Title: Macaca mulatta LOC706634 – glutathione transferase

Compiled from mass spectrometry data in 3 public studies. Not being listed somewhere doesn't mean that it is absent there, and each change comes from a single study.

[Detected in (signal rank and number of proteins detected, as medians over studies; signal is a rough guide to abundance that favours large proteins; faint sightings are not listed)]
• dorsolateral prefrontal cortex	#370 of 1100 (1 study)
• hypothalamus	#960 of 6100 (1 study)
• adrenal gland	#1100 of 7100 (1 study)
• supramarginal gyrus	#1100 of 6200 (1 study)
• heart	#820 of 3300 (1 study)
• hippocampus	#1100 of 5800 (1 study)
• kidney	#1300 of 5900 (1 study)
• fallopian tube	#1500 of 6400 (1 study)
• thymus	#1600 of 6800 (1 study)
• carotid artery	#1300 of 4500 (1 study)
• frontal pole	#1600 of 6000 (1 study)
• liver	#1600 of 4900 (1 study)
• femoral vein	#1300 of 3300 (1 study)
• superior temporal gyrus	#1900 of 6000 (1 study)
• seminal plasma	#1000 of 1600 (1 study)
• aortic arch	#1700 of 4800 (1 study)
• spleen	#2100 of 6400 (1 study)
• thyroid gland	#1900 of 5000 (1 study)
• duodenum	#2200 of 5900 (1 study)
• femoral artery	#1700 of 3500 (1 study)
• lung	#2300 of 6200 (1 study)
• skin of back	#2200 of 5300 (1 study)
• cecum	#2400 of 6500 (1 study)
• stomach	#2500 of 6600 (1 study)
• uterus	#2100 of 4800 (1 study)
• ileocecum	#2300 of 5300 (1 study)
• ovary	#2300 of 4400 (1 study)
• pancreas	#2800 of 5300 (1 study)
• facial skin	#2400 of 3400 (1 study)